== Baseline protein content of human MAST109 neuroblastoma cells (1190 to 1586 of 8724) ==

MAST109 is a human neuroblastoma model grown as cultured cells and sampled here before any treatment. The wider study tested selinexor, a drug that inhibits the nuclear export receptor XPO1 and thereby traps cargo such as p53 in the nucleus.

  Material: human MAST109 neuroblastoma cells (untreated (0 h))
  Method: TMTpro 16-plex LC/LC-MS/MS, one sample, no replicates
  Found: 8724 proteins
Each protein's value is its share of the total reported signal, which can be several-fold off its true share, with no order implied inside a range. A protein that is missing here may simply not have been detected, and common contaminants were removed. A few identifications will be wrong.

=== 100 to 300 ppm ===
  A0A096LPI6 – Utp12 domain-containing protein
  ACAT1 – Acetyl-CoA acetyltransferase, mitochondrial
  ADAR – Double-stranded RNA-specific adenosine deaminase
  ADD2 – Beta-adducin
  AIDA – Axin interactor, dorsalization-associated protein
  AP3B1 – AP-3 complex subunit beta-1
  ARFIP2 – Arfaptin-2
  ARGLU1 – Arginine and glutamate-rich protein 1
  ARHGAP20 – Rho GTPase-activating protein 20
  ARHGEF2 – Guanine nucleotide exchange factor H1
  ARL3 – ADP-ribosylation factor-like protein 3
  ASNS – Asparagine synthetase [glutamine-hydrolyzing]
  ATP5PF – ATP synthase peripheral stalk subunit F6, mitochondrial
  ATP6V1E1 – V-type proton ATPase subunit E 1
  ATXN2 – Ataxin-2
  AUP1 – Lipid droplet-regulating VLDL assembly factor AUP1
  B4DKN9 – cDNA FLJ57740, highly similar to Transforming protein RhoA
  B4DMH3 – Coronin
  B4E132 – cDNA FLJ53122, highly similar to ATP-dependent RNA helicase DDX3Y
  BDH2 – Dehydrogenase/reductase SDR family member 6
  C1QBP – Complement component 1 Q subcomponent-binding protein, mitochondrial
  CAB39L – Calcium-binding protein 39-like
  CAPNS1 – Calpain small subunit 1
  CARHSP1 – Calcium-regulated heat-stable protein 1
  CCDC57 – Coiled-coil domain-containing protein 57
  CDC73 – Parafibromin
  CDK11A – Cyclin-dependent kinase 11A
  CDK11B – Cyclin-dependent kinase 11B
  CENPF – Centromere protein F
  CGGBP1 – CGG triplet repeat-binding protein 1
  CHAF1A – Chromatin assembly factor 1 subunit A
  CKMT1A – Creatine kinase U-type, mitochondrial
  CLASP2 – CLIP-associating protein 2
  CLTCL1 – Clathrin heavy chain 2
  CLUH – Clustered mitochondria protein homolog
  CMPK1 – UMP-CMP kinase
  CNN3 – Calponin-3
  CNP – 2',3'-cyclic-nucleotide 3'-phosphodiesterase
  CNRIP1 – CB1 cannabinoid receptor-interacting protein 1
  COMMD3-BMI1 – COMMD3-BMI1 readthrough
  COPZ1 – Coatomer subunit zeta-1
  CORO1B – Coronin-1B
  CORO1C – Coronin-1C
  COX6C – Cytochrome c oxidase subunit 6C
  CRIP2 – Cysteine-rich protein 2
  CSNK1E – Casein kinase I isoform epsilon
  CSNK2A1 – Casein kinase II subunit alpha
  CTNNA2 – Catenin alpha-2
  CUL3 – Cullin-3
  CUTA – Protein CutA
  CYB5R3 – NADH-cytochrome b5 reductase 3
  DCAKD – Dephospho-CoA kinase domain-containing protein
  DCPS – m7GpppX diphosphatase
  DCTN3 – Dynactin subunit 3
  DCXR – L-xylulose reductase
  DDT – D-dopachrome decarboxylase
  DDX52 – Probable ATP-dependent RNA helicase DDX52
  DHFR – Dihydrofolate reductase
  DIDO1 – Death-inducer obliterator 1
  DIS3 – Exosome complex exonuclease RRP44
  DLST – Dihydrolipoyllysine-residue succinyltransferase component of 2-oxoglutarate dehydrogenase complex, mitochondrial
  DOCK7 – Dedicator of cytokinesis protein 7
  DST – Dystonin
  DYNC1I2 – Cytoplasmic dynein 1 intermediate chain 2
  EBNA1BP2 – Probable rRNA-processing protein EBP2
  EIF2B2 – Translation initiation factor eIF2B subunit beta
  EIF3F – Eukaryotic translation initiation factor 3 subunit F
  EIF4G2 – Eukaryotic translation initiation factor 4 gamma 2
  EIF5A – Eukaryotic translation initiation factor 5A-1
  EMC1 – ER membrane protein complex subunit 1
  EPB41L2 – Band 4.1-like protein 2
  ERLIN2 – Erlin-2
  EXOC1 – Exocyst complex component 1
  EXOSC7 – Exosome complex component RRP42
  FAF2 – FAS-associated factor 2
  FERMT2 – Fermitin family homolog 2
  FKBP2 – Peptidyl-prolyl cis-trans isomerase FKBP2
  FMNL2 – Formin-like protein 2
  FTH1 – Ferritin heavy chain
  GATD3 – Glutamine amidotransferase-like class 1 domain-containing protein 3, mitochondrial
  GCN1 – Stalled ribosome sensor GCN1
  GGH – Gamma-glutamyl hydrolase
  GLDC – Glycine dehydrogenase (decarboxylating), mitochondrial
  GLRX3 – Glutaredoxin-3
  GLYR1 – Cytokine-like nuclear factor N-PAC
  GMFB – Glia maturation factor beta
  GNA12 – Guanine nucleotide-binding protein subunit alpha-12
  GNB3 – Guanine nucleotide-binding protein G(I)/G(S)/G(T) subunit beta-3
  GOLM1 – Golgi membrane protein 1
  GPC2 – Glypican-2
  GPT2 – Alanine aminotransferase 2
  GRIPAP1 – GRIP1-associated protein 1
  GSPT1 – Eukaryotic peptide chain release factor GTP-binding subunit ERF3A
  GSTO1 – Glutathione S-transferase omega-1
  GTPBP4 – GTP-binding protein 4
  HEATR1 – HEAT repeat-containing protein 1
  HELLS – Lymphoid-specific helicase
  HGS – Hepatocyte growth factor-regulated tyrosine kinase substrate
  HMGN1 – Non-histone chromosomal protein HMG-14
  HMGN1_40720923_127aa
  HNRNPUL1 – Heterogeneous nuclear ribonucleoprotein U-like protein 1
  HSPA4L – Heat shock 70 kDa protein 4L
  IGF2BP2 – Insulin-like growth factor 2 mRNA-binding protein 2
  IGF2BP3 – Insulin-like growth factor 2 mRNA-binding protein 3
  IK – Protein Red
  IPO5 – Importin-5
  IRGQ_44079609_297aa
  K7ERQ8 – PCAF_N domain-containing protein
  KANK3 – KN motif and ankyrin repeat domain-containing protein 3
  KLC2 – Kinesin light chain 2
  LANCL1 – Glutathione S-transferase LANCL1
  LAP3 – Cytosol aminopeptidase
  LARP1 – La-related protein 1
  LCLAT1 – Lysocardiolipin acyltransferase 1
  LDAH – Lipid droplet-associated hydrolase
  LIG1 – DNA ligase 1
  LIMA1 – LIM domain and actin-binding protein 1
  LSM14A – Protein LSM14 homolog A
  LSM14B – Protein LSM14 homolog B
  LSS – Lanosterol synthase
  LUC7L – Putative RNA-binding protein Luc7-like 1
  MAD1L1 – Mitotic spindle assembly checkpoint protein MAD1
  MAOB – Amine oxidase [flavin-containing] B
  MAP1S – Microtubule-associated protein 1S
  MAPK3 – Mitogen-activated protein kinase 3
  MAPRE2 – Microtubule-associated protein RP/EB family member 2
  MARK2 – Serine/threonine-protein kinase MARK2
  MCTS1 – Malignant T-cell-amplified sequence 1
  METAP2 – Methionine aminopeptidase 2
  MGME1 – Mitochondrial genome maintenance exonuclease 1
  MLEC – Malectin
  MOGS – Mannosyl-oligosaccharide glucosidase
  MRPL24 – Large ribosomal subunit protein uL24m
  MRPL3 – 39S ribosomal protein L3, mitochondrial
  MRPL53 – Large ribosomal subunit protein mL53
  MRPS28 – Small ribosomal subunit protein bS1m
  MSI2 – RNA-binding protein Musashi homolog 2
  MTX3 – Metaxin-3
  MYBBP1A – Myb-binding protein 1A
  MYL6B – Myosin light chain 6B
  MYL9 – Myosin regulatory light polypeptide 9
  NAA50 – N-alpha-acetyltransferase 50
  NACA – Nascent polypeptide-associated complex subunit alpha, muscle-specific form
  NAT10 – RNA cytidine acetyltransferase
  NCBP1 – Nuclear cap-binding protein subunit 1
  NCKAP1 – Nck-associated protein 1
  NCOR1 – Nuclear receptor corepressor 1
  NDUFA12 – NADH dehydrogenase [ubiquinone] 1 alpha subcomplex subunit 12
  NDUFS1 – NADH-ubiquinone oxidoreductase 75 kDa subunit, mitochondrial
  NFIB – Nuclear factor 1 B-type
  NOP56 – Nucleolar protein 56
  NSRP1 – Nuclear speckle splicing regulatory protein 1
  NUP210 – Nuclear pore membrane glycoprotein 210
  NUP214 – Nucleoporin 214kDa, isoform CRA_b
  NUP58 – Nucleoporin p58/p45
  NUP98 – Nuclear pore complex protein Nup98-Nup96
  OAT – Ornithine aminotransferase, mitochondrial
  OGDHL – 2-oxoglutarate dehydrogenase-like, mitochondrial
  OPA1 – Dynamin-like GTPase OPA1, mitochondrial
  OXCT1 – Succinyl-CoA:3-ketoacid coenzyme A transferase 1, mitochondrial
  PABPC5 – Polyadenylate-binding protein 5
  PACSIN2 – Protein kinase C and casein kinase substrate in neurons protein 2
  PAF1 – RNA polymerase II-associated factor 1 homolog
  PAIP1 – Polyadenylate-binding protein-interacting protein 1
  PCBP4 – Poly(rC)-binding protein 4
  PCGF2 – Polycomb group RING finger protein 2
  PCNP – PEST proteolytic signal-containing nuclear protein
  PDCD11 – Protein RRP5 homolog
  PDCD5 – Programmed cell death protein 5
  PDE4B – 3',5'-cyclic-AMP phosphodiesterase 4B
  PHOX2A – Paired mesoderm homeobox protein 2A
  PHOX2B – Paired mesoderm homeobox protein 2B
  PITPNB – Phosphatidylinositol transfer protein beta isoform
  PLOD3 – Multifunctional procollagen lysine hydroxylase and glycosyltransferase LH3
  PMPCA – Mitochondrial-processing peptidase subunit alpha
  PMPCB – Mitochondrial-processing peptidase subunit beta
  POLR2A – DNA-directed RNA polymerase II subunit RPB1
  POLR2B – DNA-directed RNA polymerase II subunit RPB2
  POR – NADPH--cytochrome P450 reductase
  PPIH – Peptidyl-prolyl cis-trans isomerase H
  PPM1A – Protein phosphatase 1A
  PPP1R10 – Serine/threonine-protein phosphatase 1 regulatory subunit 10
  PPP2R5D – Serine/threonine-protein phosphatase 2A 56 kDa regulatory subunit delta isoform
  PPT1 – Palmitoyl-protein thioesterase 1
  PRMT1 – Protein arginine N-methyltransferase 1
  PRPF38B – Pre-mRNA-splicing factor 38B
  PRPF40B – Pre-mRNA-processing factor 40 homolog B
  PRRC2A – Protein PRRC2A
  PRXL2A – Peroxiredoxin-like 2A
  PSMA5 – Proteasome subunit alpha type-5
  PSMB2 – Proteasome subunit beta type-2
  PSMB3 – Proteasome subunit beta type-3
  PSME1 – Proteasome activator complex subunit 1
  PTBP3 – Polypyrimidine tract-binding protein 3
  QPRT – Nicotinate-nucleotide pyrophosphorylase [carboxylating]
  RAB13 – Ras-related protein Rab-13
  RAB35 – Ras-related protein Rab-35
  RAB3B – Ras-related protein Rab-3B
  RAB3D – Ras-related protein Rab-3D
  RAB4A – Ras-related protein Rab-4A
  RAB5C – Ras-related protein Rab-5C
  RBBP5 – Retinoblastoma-binding protein 5
  RBBP6 – E3 ubiquitin-protein ligase RBBP6
  RBM10 – RNA-binding protein 10
  RBM10_47004691_1036aa
  RBM17 – Splicing factor 45
  RBM22 – Pre-mRNA-splicing factor RBM22
  RBMXL2 – RNA-binding motif protein, X-linked-like-2
  RBPJ – Recombining binding protein suppressor of hairless
  REEP5 – Receptor expression-enhancing protein 5
  ROCK2 – Rho-associated protein kinase 2
  RPA1 – Replication protein A 70 kDa DNA-binding subunit
  RPL36A – Large ribosomal subunit protein eL42
  RPRD1B – Regulation of nuclear pre-mRNA domain-containing protein 1B
  RPS20 – Small ribosomal subunit protein uS10
  RRP1 – Ribosomal RNA processing protein 1 homolog A
  RRS1 – Ribosome biogenesis regulatory protein homolog
  SCAMP3 – Secretory carrier-associated membrane protein 3
  SDHB – Succinate dehydrogenase [ubiquinone] iron-sulfur subunit, mitochondrial
  SEC22B – Vesicle-trafficking protein SEC22b
  SEPTIN5 – Septin-5
  SFXN1 – Sideroflexin-1
  SKP1 – S-phase kinase-associated protein 1
  SLC25A12 – Electrogenic aspartate/glutamate antiporter SLC25A12, mitochondrial
  SLC25A13 – Electrogenic aspartate/glutamate antiporter SLC25A13, mitochondrial
  SLC25A24 – Mitochondrial adenyl nucleotide antiporter SLC25A24
  SLC4A1AP – Kanadaptin
  SLC9B2 – Sodium/hydrogen exchanger 9B2
  SLTM – SAFB-like transcription modulator
  SMARCA2 – SWI/SNF-related matrix-associated actin-dependent regulator of chromatin subfamily A member 2
  SNX6 – Sorting nexin-6
  SPART – Spartin
  ST13 – Hsc70-interacting protein
  STRAP – Serine-threonine kinase receptor-associated protein
  SYT1 – Synaptotagmin-1
  TBC1D5 – TBC1 domain family member 5
  TCAF1 – TRPM8 channel-associated factor 1
  TEX10 – Testis-expressed protein 10
  THOP1 – Thimet oligopeptidase
  TIMM8B – Mitochondrial import inner membrane translocase subunit Tim8 B
  TLE3 – Transducin-like enhancer protein 3
  TM9SF3 – Transmembrane 9 superfamily member 3
  TMED10 – Transmembrane emp24 domain-containing protein 10
  TMED4 – Transmembrane emp24 domain-containing protein 4
  TOMM34 – Mitochondrial import receptor subunit TOM34
  TP53I3 – Quinone oxidoreductase PIG3
  TPD52L2 – Tumor protein D54
  TRIM33 – E3 ubiquitin-protein ligase TRIM33
  TRIP13 – Pachytene checkpoint protein 2 homolog
  TSG101 – Tumor susceptibility gene 101 protein
  TTC1 – Tetratricopeptide repeat protein 1
  TWNK – Twinkle mtDNA helicase
  TXLNG – Gamma-taxilin
  UBAP2L – Ubiquitin-associated protein 2-like
  UBE2E1 – Ubiquitin-conjugating enzyme E2 E1
  UBE2E2 – Ubiquitin-conjugating enzyme E2 E2
  UBE2E3 – Ubiquitin-conjugating enzyme E2 E3
  UBE2L3 – Ubiquitin-conjugating enzyme E2 L3
  UBE2S – Ubiquitin-conjugating enzyme E2 S
  UBE2V1 – Ubiquitin-conjugating enzyme E2 variant 1
  UBR4 – E3 ubiquitin-protein ligase UBR4
  UCHL5 – Ubiquitin carboxyl-terminal hydrolase isozyme L5
  USO1 – General vesicular transport factor p115
  USP22 – Ubiquitin carboxyl-terminal hydrolase 22
  UTP15 – U3 small nucleolar RNA-associated protein 15 homolog
  UTP4 – U3 small nucleolar RNA-associated protein 4 homolog
  VAPB – Vesicle-associated membrane protein-associated protein B/C
  VBP1 – Prefoldin subunit 3
  VSNL1 – Visinin-like protein 1
  WDR45B – WD repeat domain phosphoinositide-interacting protein 3
  WIZ – Protein Wiz
  ZC3H11A – Zinc finger CCCH domain-containing protein 11A
  ZNF831 – Zinc finger protein 831

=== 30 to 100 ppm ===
  ACADM – Medium-chain specific acyl-CoA dehydrogenase, mitochondrial
  ACTN2 – Alpha-actinin-2
  AP2M1 – AP-2 complex subunit mu
  ARID1A – AT-rich interactive domain-containing protein 1A
  ARID2 – AT-rich interactive domain-containing protein 2
  ARPIN – Arpin
  AS3MT – Arsenite methyltransferase
  ATP1B1 – Sodium/potassium-transporting ATPase subunit beta-1
  B4DDH4 – cDNA FLJ58446, highly similar to Nicotinate-nucleotide pyrophosphorylase (carboxylating)
  CACNA2D1 – Voltage-dependent calcium channel subunit alpha-2/delta-1
  COX7C – Cytochrome c oxidase subunit 7C, mitochondrial
  CREB1 – Cyclic AMP-responsive element-binding protein 1
  CRYZ – Quinone oxidoreductase
  CSNK1D – Casein kinase I isoform delta
  CSTF3 – Cleavage stimulation factor subunit 3
  CTNNBL1 – Beta-catenin-like protein 1
  CUX1 – Homeobox protein cut-like 1
  DARS2 – Aspartate--tRNA ligase, mitochondrial
  DCAF7 – DDB1- and CUL4-associated factor 7
  DDA1 – DET1- and DDB1-associated protein 1
  DDX20 – Probable ATP-dependent RNA helicase DDX20
  DIAPH1 – Protein diaphanous homolog 1
  DNAJC11 – DnaJ homolog subfamily C member 11
  DNM1 – Dynamin-1
  DPP3 – Dipeptidyl peptidase 3
  ECI1 – Enoyl-CoA delta isomerase 1, mitochondrial
  EHD1 – EH domain-containing protein 1
  EHMT2 – Histone-lysine N-methyltransferase EHMT2
  EIF5 – Eukaryotic translation initiation factor 5
  EWSR1 – RNA-binding protein EWS
  FABP5 – Fatty acid-binding protein 5
  FDPS – Farnesyl pyrophosphate synthase
  FLOT2 – Flotillin-2
  FOXK2 – Forkhead box protein K2
  GFM1 – Elongation factor G, mitochondrial
  GNPDA1 – Glucosamine-6-phosphate deaminase 1
  GRPEL1 – GrpE protein homolog 1, mitochondrial
  HECTD1 – E3 ubiquitin-protein ligase HECTD1
  HMGB2 – High mobility group protein B2
  IMPA1 – Inositol monophosphatase 1
  IMPDH1 – Inosine-5'-monophosphate dehydrogenase 1
  IPO4 – Importin-4
  IQGAP1 – Ras GTPase-activating-like protein IQGAP1
  ISY1 – Pre-mRNA-splicing factor ISY1 homolog
  IVD – Isovaleryl-CoA dehydrogenase, mitochondrial
  KIF11 – Kinesin-like protein KIF11
  LBR – Delta(14)-sterol reductase LBR
  MACF1 – Microtubule-actin cross-linking factor 1, isoforms 1/2/3/4/5
  MAGED1 – Melanoma-associated antigen D1
  MAGOHB – Protein mago nashi homolog 2
  MRPL20 – Large ribosomal subunit protein bL20m
  MRPL21 – Large ribosomal subunit protein bL21m
  MRPL37 – Large ribosomal subunit protein mL37
  MRPL43 – Large ribosomal subunit protein mL43
  MRPL9 – Large ribosomal subunit protein bL9m
  MRPS22 – Small ribosomal subunit protein mS22
  NDC80 – Kinetochore protein NDC80 homolog
  NDUFV1 – NADH dehydrogenase [ubiquinone] flavoprotein 1, mitochondrial
  OCIAD1 – OCIA domain-containing protein 1
  OGDH – 2-oxoglutarate dehydrogenase complex component E1
  OGT – UDP-N-acetylglucosamine--peptide N-acetylglucosaminyltransferase 110 kDa subunit
  OTUB1 – Ubiquitin thioesterase OTUB1
  PALM – Paralemmin-1
  PC – Pyruvate carboxylase, mitochondrial
  PIR – Pirin
  PLRG1 – Pleiotropic regulator 1
  POLA1 – DNA polymerase alpha catalytic subunit
  PPP1R12A – Protein phosphatase 1 regulatory subunit 12A
  PRAF2 – PRA1 family protein 2
  PRP4K – Serine/threonine-protein kinase PRP4 homolog
  PSME3IP1 – PSME3-interacting protein
  PTCD3 – Small ribosomal subunit protein mS39
  Q6ZQU3 – cDNA FLJ46889 fis, clone UTERU3017995, highly similar to Homo sapiens likely ortholog of rat p47 (p47)
  Q7Z4R6 – Prothymosin alpha
  QNG1 – Queuosine 5'-phosphate N-glycosylase/hydrolase
  RAB15 – Ras-related protein Rab-15
  RBFOX2 – RNA binding protein fox-1 homolog 2
  RBM15 – RNA-binding protein 15
  RBM15B – Putative RNA-binding protein 15B
  RBM4B – RNA-binding protein 4B
  RBP1 – Retinol-binding protein 1
  RCOR2 – REST corepressor 2
  RNF214 – RING finger protein 214
  RO60 – RNA-binding protein RO60
  RPL26 – Large ribosomal subunit protein uL24
  RPN2 – Dolichyl-diphosphooligosaccharide--protein glycosyltransferase subunit 2
  RPRD1A – Regulation of nuclear pre-mRNA domain-containing protein 1A
  SEC61A1 – Protein transport protein Sec61 subunit alpha isoform 1
  SEC61B – Protein transport protein Sec61 subunit beta
  SF3B4 – Splicing factor 3B subunit 4
  SIRT1 – NAD-dependent protein deacetylase sirtuin-1
  SKIC3 – Superkiller complex protein 3
  SMAP1 – Stromal membrane-associated protein 1
  SPAG9 – C-Jun-amino-terminal kinase-interacting protein 4
  SRPRA – Signal recognition particle receptor subunit alpha
  SUGT1 – Protein SGT1 homolog
  SYMPK – Symplekin
  SYNJ2BP – Synaptojanin-2-binding protein
  TBCB – Tubulin-folding cofactor B
  TBCC – Tubulin-specific chaperone C
  TCF3 – Transcription factor E2-alpha
  TFG – Protein TFG
  TFG_100432517_400aa
  TIGAR – Fructose-2,6-bisphosphatase TIGAR
  TIMM44 – Mitochondrial import inner membrane translocase subunit TIM44
  TLE4 – Transducin-like enhancer protein 4
  TOMM20 – Mitochondrial import receptor subunit TOM20 homolog
  TPX2 – Targeting protein for Xklp2
  TRIM24 – Transcription intermediary factor 1-alpha
  TRIM24_138145170_1091aa
  TSC22D3 – TSC22 domain family protein 3
  TXNRD1 – Thioredoxin reductase 1, cytoplasmic
  UQCRFS1 – Cytochrome b-c1 complex subunit Rieske, mitochondrial
  UQCRFS1P1 – Putative cytochrome b-c1 complex subunit Rieske-like protein 1
  USP9X – Ubiquitin carboxyl-terminal hydrolase 9X
  USP9Y – Ubiquitin carboxyl-terminal hydrolase 9Y
  VIRMA – Protein virilizer homolog
  WARS1 – Tryptophan--tRNA ligase, cytoplasmic
  WDR36 – WD repeat-containing protein 36
  WDR43 – WD repeat-containing protein 43
  YTHDF3 – YTH domain-containing family protein 3
  ZC3H4 – Zinc finger CCCH domain-containing protein 4
  ZFHX3 – Zinc finger homeobox protein 3
  ZMPSTE24 – CAAX prenyl protease 1 homolog